**protein-serine/threonine phosphatase (PPM1B), Felis catus**

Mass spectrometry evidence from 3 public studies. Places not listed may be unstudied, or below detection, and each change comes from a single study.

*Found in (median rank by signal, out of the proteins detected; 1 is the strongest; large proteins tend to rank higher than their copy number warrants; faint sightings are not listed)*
* skeletal muscle — no. 1200 of 2100 (1 study)
* renal cortex — no. 1400 of 2600 (1 study)
* oocytes — no. 2000 of 3200 (1 study)